Hematopoietic cell-specific Lyn substrate 1 (HCLS1), Equus caballus

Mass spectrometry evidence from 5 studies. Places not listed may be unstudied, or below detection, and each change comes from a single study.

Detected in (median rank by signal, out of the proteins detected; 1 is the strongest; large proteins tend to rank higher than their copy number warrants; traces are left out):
synovial fluid	no. 280 of 670 (1 study)
left atrium	no. 1700 of 3100 (3 studies, 1700 to 3100)
superficial digital flexor tendon	no. 2500 of 4600 (1 study)
deep digital flexor tendon	no. 2300 of 3900 (1 study)
common digital extensor tendon	no. 2300 of 3800 (1 study)
right atrium	no. 2400 of 3900 (2 studies, 1600 to 3200)
left ventricle	no. 3100 of 4500 (1 study)